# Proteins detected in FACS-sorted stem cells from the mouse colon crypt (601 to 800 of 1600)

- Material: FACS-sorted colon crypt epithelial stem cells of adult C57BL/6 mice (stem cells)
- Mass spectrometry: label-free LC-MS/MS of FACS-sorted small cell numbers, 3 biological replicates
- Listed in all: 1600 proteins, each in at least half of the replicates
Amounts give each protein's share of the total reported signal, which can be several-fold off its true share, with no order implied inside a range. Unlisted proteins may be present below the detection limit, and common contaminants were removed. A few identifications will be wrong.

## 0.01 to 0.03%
- ATP-binding cassette sub-family E member 1 (Abce1) [P61222]
- Apoptotic chromatin condensation inducer in the nucleus (Acin1) [Q9JIX8]
- Acetyl-coenzyme A synthetase 2-like, mitochondrial (Acss1) [Q99NB1]
- Actin-related protein 3 (Actr3) [Q99JY9]
- Adenosine kinase (Adk) [P55264]
- Adenylosuccinate lyase (Adsl) [P54822]
- Acidic leucine-rich nuclear phosphoprotein 32 family member B (Anp32b) [Q9EST5]
- DNA repair nuclease/redox regulator APEX1 (Apex1) [P28352]
- Apoptosis inhibitor 5 (Api5) [O35841]
- MICOS complex subunit Mic27 (Apool) [Q78IK4]
- Actin-related protein 2/3 complex subunit 3 (Arpc3) [Q9JM76]
- ATPase family AAA domain-containing protein 3 (ATAD3_MOUSE)
- Sarcoplasmic/endoplasmic reticulum calcium ATPase 2 (Atp2a2) [O55143]
- ATP synthase F(1) complex subunit epsilon, mitochondrial (Atp5f1e) [P56382]
- Barrier-to-autointegration factor (Banf1) [O54962]
- Flavin reductase (NADPH) (Blvrb) [Q923D2]
- Transcription factor BTF3 (Btf3) [Q64152]
- Calumenin (Calu) [O35887]
- F-actin-capping protein subunit alpha-1 (Capza1) [P47753]
- Cystathionine beta-synthase (Cbs) [Q91WT9]
- Cell cycle and apoptosis regulator protein 2 (Ccar2) [Q8VDP4]
- CD2-associated protein (Cd2ap) [Q9JLQ0]
- Protein CDV3 (Cdv3) [Q4VAA2]
- Centromere protein V (Cenpv) [Q9CXS4]
- Pyrethroid hydrolase Ces2e (Ces2e) [Q8BK48]
- Charged multivesicular body protein 4b (Chmp4b) [Q9D8B3]
- Claudin-3 (Cldn3) [Q9Z0G9]
- Citramalyl-CoA lyase, mitochondrial (Clybl) [Q8R4N0]
- Coatomer subunit beta (Copb1) [Q9JIF7]
- Coatomer subunit beta' (Copb2) [O55029]
- Coatomer subunit gamma-1 (Copg1) [Q9QZE5]
- Coatomer subunit zeta-1 (Copz1) [P61924]
- Ubiquinone biosynthesis protein COQ9, mitochondrial (Coq9) [Q8K1Z0]
- Coronin-1B (Coro1b) [Q9WUM3]
- Casein kinase II subunit alpha (Csnk2a1) [Q60737]
- Cysteine and glycine-rich protein 2 (Csrp2) [P97314]
- Src substrate cortactin (Cttn) [Q60598]
- Cytochrome P450 2C55 (Cyp2c55) [Q9D816]
- Lipoamide acyltransferase component of branched-chain alpha-keto acid dehydrogenase complex, mitochondrial (Dbt) [P53395]
- Dynactin subunit 2 (Dctn2) [Q99KJ8]
- DNA damage-binding protein 1 (Ddb1) [Q3U1J4]
- Dolichyl-diphosphooligosaccharide--protein glycosyltransferase 48 kDa subunit (Ddost) [O54734]
- Protein DEK (Dek) [Q7TNV0]
- Desmin (Des) [P31001]
- Dehydrogenase/reductase SDR family member 4 (Dhrs4) [Q99LB2]
- ATP-dependent RNA helicase DHX15 (Dhx15) [O35286]
- DnaJ homolog subfamily A member 1 (Dnaja1) [P63037]
- DNA (cytosine-5)-methyltransferase 1 (Dnmt1) [P13864]
- Dipeptidyl peptidase 3 (Dpp3) [Q99KK7]
- Protein dpy-30 homolog (Dpy30) [Q99LT0]
- Cytoplasmic dynein 1 intermediate chain 2 (Dync1i2) [O88487]
- Delta(3,5)-Delta(2,4)-dienoyl-CoA isomerase, mitochondrial (Ech1) [O35459]
- Elongation factor 1-beta (Eef1b) [O70251]
- Eukaryotic translation initiation factor 1A, X-chromosomal (Eif1ax/Eif1a) [Q8BMJ3]
- Eukaryotic translation initiation factor 2A (Eif2a) [Q8BJW6]
- Eukaryotic translation initiation factor 2 subunit 1 (Eif2s1) [Q6ZWX6]
- Eukaryotic translation initiation factor 3 subunit C (Eif3c) [Q8R1B4]
- Eukaryotic translation initiation factor 3 subunit D (Eif3d) [O70194]
- Eukaryotic translation initiation factor 3 subunit E (Eif3e) [P60229]
- Eukaryotic translation initiation factor 3 subunit F (Eif3f) [Q9DCH4]
- Eukaryotic translation initiation factor 6 (Eif6) [O55135]
- Ectonucleoside triphosphate diphosphohydrolase 5 (Entpd5) [Q9WUZ9]
- Band 4.1-like protein 3 (Epb41l3) [Q9WV92]
- Endoplasmic reticulum resident protein 44 (Erp44) [Q9D1Q6]
- Electron transfer flavoprotein-ubiquinone oxidoreductase, mitochondrial (Etfdh) [Q921G7]
- Fatty acid-binding protein, intestinal (Fabp2) [P55050]
- Constitutive coactivator of PPAR-gamma-like protein 1 (FAM120A) [Q6A0A9]
- Protein FAM162A (Fam162a) [Q9D6U8]
- Protein FAM3D (Fam3d) [P97805]
- Peptidyl-prolyl cis-trans isomerase FKBP1A (Fkbp1a) [P26883]
- Glycine--tRNA ligase (Gars1) [Q9CZD3]
- Glutaredoxin-related protein 5, mitochondrial (Glrx5) [Q80Y14]
- Guanine nucleotide-binding protein G(I)/G(S)/G(T) subunit beta-2 (Gnb2/Gnb4) [P62880]
- Bifunctional UDP-N-acetylglucosamine 2-epimerase/N-acetylmannosamine kinase (Gne) [Q91WG8]
- Cell surface A33 antigen (Gpa33) [Q9JKA5]
- Glycerol-3-phosphate dehydrogenase, mitochondrial (Gpd2) [Q64521]
- Glutathione S-transferase A3 (Gsta3) [P30115]
- Glutathione S-transferase A4 (Gsta4) [P24472]
- Glutathione S-transferase Mu 3 (Gstm3) [P19639]
- Host cell factor 1 (Hcfc1) [Q61191]
- Histone deacetylase 1 (Hdac1) [O09106]
- Adenosine 5'-monophosphoramidase HINT2 (Hint2) [Q9D0S9]
- Hexokinase-1 (Hk1) [P17710]
- Heterogeneous nuclear ribonucleoprotein U-like protein 2 (Hnrnpul2) [Q00PI9]
- Peroxisomal multifunctional enzyme type 2 (Hsd17b4) [P51660]
- Isoleucine--tRNA ligase, mitochondrial (Iars2) [Q8BIJ6]
- Isocitrate dehydrogenase [NAD] subunit gamma 1, mitochondrial (Idh3g) [P70404]
- Immunoglobulin kappa constant (Igkc) [P01837]
- Inositol monophosphatase 1 (Impa1) [O55023]
- Inositol-3-phosphate synthase 1 (Isyna1) [Q9JHU9]
- Integrin alpha-6 (Itga6) [Q61739]
- Mitogen-activated protein kinase 1 (Mapk1) [P63085]
- Myristoylated alanine-rich C-kinase substrate (Marcks) [P26645]
- Methylmalonyl-CoA mutase, mitochondrial (Mmut) [P16332]
- Mitochondrial peptide methionine sulfoxide reductase (Msra) [Q9D6Y7]
- Metastasis-associated protein MTA2 (Mta2) [Q9R190]
- Mucin-13 (Muc13) [P19467]
- Myeloid-derived growth factor (Mydgf) [Q9CPT4]
- Unconventional myosin-VI (Myo6) [Q64331]
- NADH dehydrogenase [ubiquinone] 1 alpha subcomplex subunit 13 (Ndufa13) [Q9ERS2]
- NADH dehydrogenase [ubiquinone] 1 alpha subcomplex subunit 5 (Ndufa5) [Q9CPP6]
- NADH dehydrogenase [ubiquinone] 1 alpha subcomplex subunit 6 (Ndufa6) [Q9CQZ5]
- NADH dehydrogenase [ubiquinone] 1 beta subcomplex subunit 11, mitochondrial (Ndufb11) [O09111]
- NADH dehydrogenase [ubiquinone] 1 beta subcomplex subunit 3 (Ndufb3) [Q9CQZ6]
- NADH dehydrogenase [ubiquinone] 1 beta subcomplex subunit 6 (Ndufb6) [Q3UIU2]
- NADH dehydrogenase [ubiquinone] 1 beta subcomplex subunit 8, mitochondrial (Ndufb8) [Q9D6J5]
- NADH dehydrogenase [ubiquinone] 1 subunit C2 (Ndufc2) [Q9CQ54]
- NADH dehydrogenase [ubiquinone] flavoprotein 1, mitochondrial (Ndufv1) [Q91YT0]
- NADH dehydrogenase [ubiquinone] flavoprotein 2, mitochondrial (Ndufv2) [Q9D6J6]
- NADH dehydrogenase [ubiquinone] flavoprotein 3, mitochondrial (Ndufv3) [Q8BK30]
- Ubiquitin-like protein NEDD8 (Nedd8) [P29595]
- Na(+)/H(+) exchange regulatory cofactor NHE-RF1 (Nherf1) [P70441]
- NSFL1 cofactor p47 (Nsfl1c) [Q9CZ44]
- Platelet-activating factor acetylhydrolase IB subunit alpha1 (Pafah1b3) [Q61205]
- Bifunctional phosphoribosylaminoimidazole carboxylase/phosphoribosylaminoimidazole succinocarboxamide synthetase (Paics) [Q9DCL9]
- Serine/threonine-protein kinase PAK 2 (Pak2) [Q8CIN4]
- Pyruvate carboxylase, mitochondrial (Pc) [Q05920]
- Pterin-4-alpha-carbinolamine dehydratase (Pcbd1) [P61458]
- Propionyl-CoA carboxylase beta chain, mitochondrial (Pccb) [Q99MN9]
- PEST proteolytic signal-containing nuclear protein (Pcnp) [Q6P8I4]
- PCTP-like protein (PCTL_MOUSE)
- PDZ and LIM domain protein 5 (Pdlim5) [Q8CI51]
- Phosphoglucomutase-1 (Pgm1) [Q9D0F9]
- Phosphopentomutase (Pgm2) [Q7TSV4]
- Membrane-associated progesterone receptor component 1 (Pgrmc1) [O55022]
- D-3-phosphoglycerate dehydrogenase (Phgdh) [Q61753]
- Pleckstrin homology domain-containing family A member 6 (Plekha6) [Q7TQG1]
- Plasminogen receptor (KT) (Plgrkt) [Q9D3P8]
- Perilipin-3 (Plin3) [Q9DBG5]
- Phosphomannomutase 2 (Pmm2) [Q9Z2M7]
- Purine nucleoside phosphorylase (Pnp) [P23492]
- Inorganic pyrophosphatase 2, mitochondrial (Ppa2) [Q91VM9]
- Peptidyl-prolyl cis-trans isomerase F, mitochondrial (Ppif) [Q99KR7]
- Serine/threonine-protein phosphatase PP1-alpha catalytic subunit (Ppp1ca) [P62137]
- Proteasome subunit alpha type-4 (Psma4) [Q9R1P0]
- Proteasome subunit beta type-1 (Psmb1) [O09061]
- 26S proteasome regulatory subunit 4 (Psmc1) [P62192]
- 26S proteasome regulatory subunit 6A (Psmc3) [O88685]
- 26S proteasome regulatory subunit 8 (Psmc5) [P62196]
- 26S proteasome regulatory subunit 10B (Psmc6) [P62334]
- 26S proteasome non-ATPase regulatory subunit 7 (Psmd7) [P26516]
- Parathymosin (Ptms) [Q9D0J8]
- Transcriptional regulator protein Pur-beta (Purb) [O35295]
- Ester hydrolase C11orf54 homolog (Q91V76)
- Ras-related protein Rab-2A (Rab2a/Rab2b) [P53994]
- Ran-specific GTPase-activating protein (Ranbp1) [P34022]
- Ras-related protein Rap-1b (Rap1b/Rap1a) [Q99JI6]
- Arginine--tRNA ligase, cytoplasmic (Rars1) [Q9D0I9]
- Histone-binding protein RBBP4 (Rbbp4) [Q60972]
- RNA-binding protein 39 (Rbm39) [Q8VH51]
- Regulator of chromosome condensation (Rcc1) [Q8VE37]
- Regenerating islet-derived protein 4 (Reg4) [Q9D8G5]
- Aminopeptidase B (Rnpep) [Q8VCT3]
- Large ribosomal subunit protein uL14 (Rpl23) [P62830]
- Large ribosomal subunit protein eL33 (Rpl35a) [O55142]
- RuvB-like 1 (Ruvbl1) [P60122]
- Protein S100-A10 (S100a10) [P08207]
- Septin-7 (Septin7) [O55131]
- Splicing factor 1 (Sf1) [Q64213]
- Splicing factor 3A subunit 3 (Sf3a3) [Q9D554]
- Splicing factor 3B subunit 5 (Sf3b5) [Q923D4]
- Monocarboxylate transporter 1 (Slc16a1) [P53986]
- SRA stem-loop-interacting RNA-binding protein, mitochondrial (Slirp) [Q9D8T7]
- Structural maintenance of chromosomes protein 1A (Smc1a) [Q9CU62]
- Structural maintenance of chromosomes protein 3 (Smc3) [Q9CW03]
- U5 small nuclear ribonucleoprotein 200 kDa helicase (Snrnp200) [Q6P4T2]
- Small nuclear ribonucleoprotein-associated protein B (Snrpb/Snrpn) [P27048]
- Small nuclear ribonucleoprotein Sm D2 (Snrpd2) [P62317]
- Small nuclear ribonucleoprotein Sm D3 (Snrpd3) [P62320]
- NHP2-like protein 1 (Snu13) [Q9D0T1]
- SNW domain-containing protein 1 (Snw1) [Q9CSN1]
- Sorting nexin-1 (Snx1) [Q9WV80]
- Sepiapterin reductase (Spr) [Q64105]
- Serrate RNA effector molecule homolog (Srrt) [Q99MR6]
- Serine/arginine-rich splicing factor 5 (Srsf5) [O35326]
- Hsc70-interacting protein (St13) [Q99L47]
- Serine-threonine kinase receptor-associated protein (Strap) [Q9Z1Z2]
- Sulfotransferase 1A1 (Sult1a1) [P52840]
- Sulfotransferase 1 family member D1 (Sult1d1) [Q3UZZ6]
- FACT complex subunit SPT16 (Supt16h) [Q920B9]
- Treacle protein (Tcof1) [O08784]
- Thyroid hormone receptor-associated protein 3 (Thrap3) [Q569Z6]
- Mitochondrial import inner membrane translocase subunit TIM50 (Timm50) [Q9D880]
- Mitochondrial import inner membrane translocase subunit Tim8 A (Timm8a1) [Q9WVA2]
- Tight junction protein 2 (Tjp2) [Q9Z0U1]
- Talin-1 (Tln1) [P26039]
- Thymosin beta-4 (Tmsb4x) [P20065]
- Thiol S-methyltransferase TMT1B (Tmt1b) [Q9DD20]
- Tropomyosin alpha-1 chain (Tpm1) [P58771]
- Tropomyosin alpha-4 chain (Tpm4) [Q6IRU2]
- Translationally-controlled tumor protein (Tpt1) [P63028]
- Tubulin alpha-4A chain (Tuba4a) [P68368]
- Thioredoxin-like protein 1 (Txnl1) [Q8CDN6]
- Ubiquitin-conjugating enzyme E2 L3 (Ube2l3) [P68037]
- Ubiquitin-conjugating enzyme E2 variant 1 (Ube2v1) [Q9CZY3]
- UDP-glucose:glycoprotein glucosyltransferase 1 (Uggt1) [Q6P5E4]
- Regulator of nonsense transcripts 1 (Upf1) [Q9EPU0]
- Ubiquitin carboxyl-terminal hydrolase 5 (Usp5) [P56399]
- Vesicle-associated membrane protein-associated protein B (Vapb) [Q9QY76]
- Zymogen granule membrane protein 16 (Zg16) [Q8K0C5]